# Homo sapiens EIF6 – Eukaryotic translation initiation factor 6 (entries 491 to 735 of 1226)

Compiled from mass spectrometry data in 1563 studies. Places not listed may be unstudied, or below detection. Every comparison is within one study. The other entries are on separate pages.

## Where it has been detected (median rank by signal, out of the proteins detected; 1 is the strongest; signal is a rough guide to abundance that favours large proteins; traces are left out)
- HFF-1 cells (Homo sapiens with Human betaherpesvirus 5)	rank 1000 of 5100 (1 study)
- induced neurons	rank 1200 of 6400 (5 studies, 640 to 4100)
- A673 cells	rank 1100 of 5900 (2 studies, 740 to 1500)
- esophagus	rank 760 of 2800 (6 studies, 330 to 1200)
- ascending colon	rank 690 of 2300 (1 study)
- cerebral organoids	rank 1100 of 5400 (9 studies, middle half 900 to 1300)
- MDA-MB-435 cells	rank 660 of 2000 (1 study)
- lung tumor	rank 1000 of 4700 (5 studies, 720 to 1500)
- SeAx cells	rank 860 of 3500 (1 study)
- epiretinal membrane	rank 500 of 1200 (1 study)
- T2 cells	rank 1000 of 4700 (1 study)
- anterior lens capsule	rank 1100 of 5500 (1 study)
- kidney organoids	rank 910 of 3800 (2 studies, 880 to 940)
- regulatory T cells	rank 820 of 3100 (1 study)
- intracellular in epithelial cells (Pseudomonas aeruginosa with Homo sapiens)	rank 960 of 4200 (1 study)
- monocytes (Homo sapiens with Zika virus)	rank 790 of 2800 (1 study)
- C-28/I2 cells	rank 920 of 3800 (1 study)
- C-33 A cells	rank 550 of 1400 (1 study)
- TIG-3 cells	rank 1200 of 6700 (1 study)
- brainstem	rank 940 of 4000 (1 study)
- iPSC-derived myoblasts	rank 1100 of 5700 (1 study)
- Mono-Mac-6 cells	rank 1200 of 6000 (1 study)
- giant cell tumor of bone cells	rank 1300 of 7000 (1 study)
- BT40 cells	rank 1000 of 4600 (1 study)
- ileum	rank 900 of 3500 (1 study)
- hepatocyte spheroids	rank 850 of 3200 (3 studies, 510 to 1500)
- amniotic fluid cells	rank 710 of 2200 (2 studies, 290 to 1100)
- iPSC-derived neurons	rank 1200 of 6800 (6 studies, 740 to 2100)
- MNT-1 cells	rank 1100 of 5800 (2 studies, 420 to 1900)
- tonsil	rank 910 of 3600 (2 studies, 780 to 1000)
- iPSC-derived cardiac cells	rank 1300 of 6800 (1 study)
- coronary artery smooth muscle cells	rank 910 of 3600 (2 studies, 840 to 980)
- air-liquid interface bronchial epithelial cultures (Homo sapiens with Rhinovirus C)	rank 670 of 1900 (1 study)
- menstrual blood-derived mesenchymal stem cells	rank 550 of 1300 (1 study)
- prostate tumor xenograft	rank 590 of 1500 (1 study)
- SUM159PT cells	rank 1200 of 5600 (6 studies, 370 to 3200)
- iPSC-derived cardiomyocytes	rank 1100 of 4600 (8 studies, middle half 870 to 1200)
- HepaRG cells	rank 730 of 2200 (3 studies, 660 to 1200)
- D283 Med cells	rank 1500 of 9600 (1 study)
- CD8+ T cells	rank 800 of 2600 (3 studies, 380 to 860)
- neuroblastoma cells	rank 810 of 2700 (2 studies, 470 to 1200)
- skeletal muscle organoids	rank 470 of 920 (1 study)
- SGBS preadipocytes	rank 800 of 2600 (1 study)
- SET-2 cells	rank 1200 of 5900 (1 study)
- PNT1A cells	rank 1100 of 5300 (1 study)
- DAOY cells	rank 1200 of 5900 (2 studies, 380 to 2000)
- adrenal gland	rank 1200 of 6300 (3 studies, 960 to 2100)
- myospheres	rank 780 of 2500 (1 study)
- neuroepithelial stem cells	rank 900 of 3200 (1 study)
- UPMD2 cells	rank 900 of 3200 (1 study)
- foreskin fibroblasts	rank 870 of 3000 (3 studies, 690 to 1900)
- TT cells	rank 1400 of 8100 (1 study)
- GP2d cells	rank 1300 of 6200 (1 study)
- CaOV3 cells	rank 1100 of 5000 (1 study)
- cancer-associated fibroblasts	rank 1300 of 6700 (2 studies, 670 to 2000)
- rectal cancer	rank 1000 of 4000 (1 study)
- patient-derived glioblastoma cells	rank 1000 of 4100 (1 study)
- ARPE-19 cells	rank 1300 of 6600 (2 studies, 380 to 2200)
- peripheral blood AML blasts	rank 1200 of 5500 (1 study)
- Hep3B2.1-7 cells	rank 1300 of 6600 (1 study)
- naive T cells	rank 1200 of 5400 (1 study)
- meibomian gland carcinoma cells	rank 1000 of 3800 (1 study)
- hepatic stellate cells	rank 1300 of 6400 (1 study)
- melanoma tumor	rank 860 of 2700 (1 study)
- UM-UC-3 cells	rank 1100 of 4100 (2 studies, 840 to 1300)
- CD8+ T cell clones	rank 880 of 2800 (1 study)
- ReN-derived astrocytes	rank 800 of 2300 (1 study)
- MDA-MB-468 cells	rank 1200 of 5600 (5 studies, 430 to 3400)
- conventional CD4+ T cells	rank 900 of 3000 (1 study)
- adrenal medulla	rank 820 of 2400 (1 study)
- IMR-32 cells	rank 930 of 3200 (1 study)
- carotid artery	rank 770 of 2200 (1 study)
- HEK293T cells (Homo sapiens with Human immunodeficiency virus 1)	rank 500 of 890 (1 study)
- olfactory mucosa	rank 960 of 3300 (1 study)
- liver microtissues	rank 610 of 1300 (1 study)
- epidermal keratinocytes	rank 910 of 2900 (3 studies, 210 to 950)
- differentiated SH-SY5Y cells	rank 620 of 1300 (1 study)
- CD3+ T cells	rank 950 of 3100 (1 study)
- lymphoblastoid cells	rank 1000 of 3600 (2 studies, 670 to 1400)
- BPH1 cells	rank 680 of 1600 (1 study)
- cortical neurons	rank 790 of 2200 (1 study)
- kidney	rank 960 of 3200 (5 studies, 510 to 1500)
- HSB-2 cells	rank 990 of 3300 (1 study)
- CD4+ CAR-T cells	rank 1200 of 5100 (1 study)
- A549 cells (Homo sapiens with Human adenovirus C serotype 5)	rank 1300 of 5600 (1 study)
- myotubes	rank 860 of 2500 (3 studies, 750 to 960)
- SU.86.86 cells	rank 1500 of 7900 (1 study)
- memory T cells	rank 1300 of 5500 (1 study)
- NCM460 cells	rank 640 of 1300 (1 study)
- KM12 cells	rank 1300 of 5500 (2 studies, 250 to 2300)
- MAST109 cells	rank 1600 of 8700 (1 study)
- MOLT-4 cells	rank 1300 of 5600 (2 studies)
- nasal epithelium ALI culture (Homo sapiens with Severe acute respiratory syndrome coronavirus 2)	rank 1100 of 4300 (1 study)
- Mast97 cells	rank 1600 of 8700 (1 study)
- colon mucosa	rank 1100 of 4200 (3 studies, 590 to 1600)
- KCNR cells	rank 1600 of 8700 (1 study)
- amnion	rank 810 of 2100 (1 study)
- dentate gyrus	rank 1200 of 4900 (1 study)
- HSMM-C3 cells	rank 1100 of 4100 (1 study)
- HK-2 cells (Homo sapiens with Severe acute respiratory syndrome coronavirus 2)	rank 1200 of 4300 (1 study)
- reticulocytes	rank 600 of 1200 (1 study)
- A549-hACE2 cells (Homo sapiens with Severe acute respiratory syndrome coronavirus 2)	rank 1500 of 6700 (1 study)
- MO3.13 cells	rank 760 of 1800 (4 studies, 570 to 990)
- A-498 cells	rank 1300 of 5300 (2 studies, 500 to 2100)
- iPSC-derived cortical neurons	rank 1300 of 5500 (2 studies, 770 to 1900)
- monocyte-derived dendritic cells	rank 820 of 2100 (1 study)
- Flp-In T-REx 293 cells	rank 1600 of 8300 (1 study)
- MCF7 and T47D cells	rank 1500 of 7400 (1 study)
- KMS-34 cells	rank 1200 of 4700 (1 study)
- aortic valve	rank 1100 of 3800 (1 study)
- differentiated neural progenitor cells	rank 1400 of 5900 (1 study)
- MKL-1 cells (Homo sapiens with Merkel cell polyomavirus)	rank 1100 of 3900 (1 study)
- A549 cells (Homo sapiens with Simian adenovirus Y25 with Severe acute respiratory syndrome coronavirus 2)	rank 1400 of 6400 (1 study)
- Expi293F cells	rank 1100 of 3400 (1 study)
- T47D cells	rank 1200 of 4300 (8 studies, middle half 780 to 2400)
- liver	rank 1200 of 4700 (21 studies, middle half 840 to 1400)
- vertebra	rank 1400 of 5700 (1 study)
- A549-hACE2 cells	rank 1500 of 6700 (1 study)
- substantia nigra	rank 1300 of 5000 (2 studies, 970 to 1600)
- nasal epithelium ALI culture	rank 1200 of 4300 (1 study)
- lung microvascular endothelial cells	rank 1200 of 4600 (1 study)
- osteoblasts	rank 1500 of 7100 (1 study)
- mammary epithelial and breast cancer cell lines	rank 1200 of 4300 (1 study)
- pancreas	rank 1100 of 3600 (6 studies, 500 to 1400)
- pancreatic duct-like organoids	rank 1300 of 5200 (2 studies, 1300 to 1400)
- monocytes	rank 1000 of 2900 (4 studies, 290 to 1200)
- dermis	rank 930 of 2500 (2 studies, 570 to 1300)
- paraganglioma	rank 1100 of 3500 (1 study)
- HFE145 cells	rank 910 of 2400 (1 study)
- SiHa cells	rank 710 of 1400 (1 study)
- pancreatic tumor	rank 1300 of 5100 (4 studies, 690 to 2100)
- iPSC-derived retinal pigment epithelium	rank 1600 of 7600 (1 study)
- gastric tumor stroma	rank 740 of 1500 (1 study)
- germinal vesicle oocytes	rank 1500 of 6000 (1 study)
- breast cell lines	rank 920 of 2300 (1 study)
- Ishikawa cells	rank 1400 of 5400 (2 studies, 560 to 2200)
- HCC1937 cells	rank 1200 of 4100 (1 study)
- podocytes	rank 990 of 2700 (2 studies, 340 to 1600)
- OCI cells	rank 1000 of 2900 (1 study)
- Hs 578T cells	rank 1500 of 5600 (2 studies, 1300 to 1600)
- Hs68 cells	rank 660 of 1200 (1 study)
- SiHa cells (Homo sapiens with Human papillomavirus type 16)	rank 1200 of 3900 (1 study)
- dermal interstitial fluid	rank 700 of 1300 (1 study)
- T-ALL cells	rank 1300 of 4800 (2 studies, 630 to 2100)
- activated CD4+ T cells	rank 1100 of 3400 (1 study)
- SK-N-SH cells (Homo sapiens with Severe acute respiratory syndrome coronavirus 2)	rank 1300 of 4600 (1 study)
- MEL202 R625G-DEG cells	rank 1700 of 7900 (1 study)
- AC16 cells (Homo sapiens with Severe acute respiratory syndrome coronavirus 2)	rank 1300 of 4400 (1 study)
- synovial fibroblasts	rank 1300 of 4100 (2 studies, 1100 to 1400)
- KBM-7 cells	rank 1700 of 7500 (1 study)
- AMO-1 cells	rank 1300 of 3900 (2 studies, 750 to 1800)
- low-density neutrophils	rank 1100 of 3200 (1 study)
- Huh7 cells (Homo sapiens with Severe acute respiratory syndrome coronavirus 2)	rank 1500 of 5900 (2 studies, 1000 to 2000)
- osteosarcoma cells	rank 1700 of 7100 (1 study)
- WM-266-4 cells	rank 1000 of 2500 (1 study)
- uterine fluid	rank 990 of 2400 (1 study)
- gastric tumor tissue	rank 780 of 1500 (1 study)
- HBLAK cells	rank 1000 of 2400 (1 study)
- SCC13 cells	rank 1300 of 4400 (1 study)
- A549 cells (Homo sapiens with Influenza A virus)	rank 1700 of 7100 (4 studies, 300 to 2300)
- luminal progenitor cells	rank 1500 of 5800 (1 study)
- retinal pigment epithelium	rank 1700 of 7100 (1 study)
- heart	rank 1200 of 3500 (2 studies, 730 to 1700)
- pluripotent stem cell-derived neurons	rank 1300 of 4100 (1 study)
- LNCaP-abl cells	rank 880 of 1900 (1 study)
- lung	rank 1200 of 3200 (10 studies, middle half 770 to 1600)
- 293T cells	rank 1500 of 5400 (2 studies, 980 to 2000)
- NCI-H1568 cells	rank 1700 of 7200 (1 study)
- femoral artery	rank 1300 of 3600 (1 study)
- BT-549 cells	rank 1600 of 5900 (4 studies, 310 to 2900)
- HFFF-TERT fibroblasts (Homo sapiens with human cytomegalovirus)	rank 1600 of 5800 (1 study)
- SW1710 cells	rank 1000 of 2500 (1 study)
- NB1 cells	rank 1900 of 8300 (2 studies, 640 to 3200)
- colon	rank 1400 of 4300 (8 studies, middle half 1100 to 1800)
- chronic lymphocytic leukemia cells	rank 1300 of 3800 (3 studies, 720 to 1300)
- high-grade glioma	rank 1200 of 3500 (2 studies, 1200 to 1300)
- honeycomb cyst airway	rank 1200 of 3500 (1 study)
- medulla oblongata	rank 1100 of 2900 (1 study)
- BT-20 cells	rank 1600 of 6000 (2 studies, 670 to 2600)
- skull	rank 1500 of 5100 (1 study)
- iPSC-derived neural stem cells (Homo sapiens with Zika virus)	rank 820 of 1500 (1 study)
- induced regulatory T cells	rank 1300 of 3500 (1 study)
- visceral adipose tissue	rank 960 of 2000 (2 studies, 760 to 1200)
- prostate	rank 1100 of 2500 (3 studies, 840 to 1400)
- appendix	rank 970 of 2000 (1 study)
- duodenum	rank 840 of 1500 (1 study)
- PeTa cells	rank 1300 of 3700 (1 study)
- fibroblasts (Homo sapiens with human cytomegalovirus)	rank 1800 of 6600 (1 study)
- soleus muscle	rank 1500 of 4700 (2 studies, 890 to 2100)
- Ewing sarcoma xenograft tumors (Homo sapiens with Mus musculus)	rank 1600 of 5600 (1 study)
- hepatocytes	rank 1300 of 3500 (7 studies, 650 to 1700)
- skeletal muscle fibers	rank 980 of 2000 (4 studies, 360 to 1900)
- pancreatic islets	rank 1500 of 4700 (3 studies, 950 to 2600)
- HFFF2 cells	rank 1800 of 6700 (1 study)
- kidney tubules	rank 1600 of 5000 (1 study)
- iPSC-derived neural stem cells (Homo sapiens with Dengue virus)	rank 850 of 1500 (1 study)
- 92-1 cells	rank 1200 of 2900 (1 study)
- gastric tumor tissue immune cells	rank 900 of 1600 (1 study)
- intestine	rank 1100 of 2400 (2 studies, 990 to 1200)
- mature scar	rank 840 of 1400 (1 study)
- sputum	rank 960 of 1800 (3 studies, 610 to 1500)
- iPSC-derived neural stem cells	rank 870 of 1500 (1 study)
- breast	rank 1200 of 2600 (5 studies, 630 to 2200)
- peripheral blood mononuclear cells	rank 1700 of 5700 (4 studies, 360 to 3000)
- cardiac microtissue	rank 1300 of 3300 (1 study)
- thrombus	rank 1100 of 2300 (1 study)
- fibroblastic foci	rank 1000 of 2000 (2 studies, 800 to 1200)
- 293T cells (Homo sapiens with Severe acute respiratory syndrome coronavirus 2)	rank 2000 of 7600 (1 study)
- urothelial tumor cells	rank 1400 of 3700 (1 study)
- olfactory bulb	rank 1300 of 3000 (2 studies, 1200 to 1400)
- skin mast cells	rank 1300 of 2900 (1 study)
- low-grade serous ovarian carcinoma cell lines	rank 1700 of 5500 (1 study)
- infrarenal aorta	rank 1100 of 2300 (1 study)
- pelvis	rank 1700 of 5400 (1 study)
- ventricular zone	rank 1200 of 2600 (1 study)
- adipose tissue mast cells	rank 1300 of 3000 (1 study)
- adipocytes	rank 1400 of 3700 (2 studies, 1000 to 1900)
- NCI-H929 cells	rank 2200 of 8500 (1 study)
- distal colon	rank 930 of 1600 (1 study)
- placenta	rank 940 of 1600 (3 studies, 670 to 1700)
- midbrain organoids	rank 1600 of 4400 (2 studies, 1200 to 1900)
- metastatic pancreatic ductal adenocarcinoma tumor	rank 2000 of 7000 (1 study)
- HaCaT cells (Homo sapiens with Human alphaherpesvirus 1)	rank 1800 of 5800 (1 study)
- RH36 cells	rank 1600 of 4300 (1 study)
- occipital cortex	rank 1500 of 3800 (1 study)
- embryoid bodies	rank 2100 of 7200 (1 study)
- SaOS-2 cells	rank 1800 of 5400 (2 studies, 980 to 2600)
- lung alveoli	rank 1000 of 1700 (1 study)
- terminal ileum	rank 960 of 1500 (1 study)
- neutrophils	rank 1400 of 3200 (3 studies, 720 to 1400)
- KM12L4a cells	rank 1800 of 5600 (1 study)
- cartilage chondrocytes	rank 1400 of 3100 (1 study)
- lymph node	rank 1100 of 2000 (1 study)
- chorionic villi	rank 960 of 1500 (1 study)
- surgical drain fluid	rank 1000 of 1700 (1 study)
- thyroid	rank 1100 of 1900 (1 study)
- diffuse intrinsic pontine glioma cells	rank 1300 of 2600 (1 study)
- WI-38 cells	rank 1200 of 2500 (1 study)
- BJ fibroblasts	rank 1200 of 2500 (1 study)
- carotid atherosclerotic plaque	rank 1700 of 4400 (1 study)
- iris	rank 1300 of 2800 (1 study)
- proximal colon	rank 990 of 1600 (1 study)
- CHME3 cells	rank 1500 of 3800 (1 study)
- lymph node perfusate	rank 970 of 1500 (1 study)
- sonicate fluid	rank 1100 of 1900 (2 studies, 610 to 1600)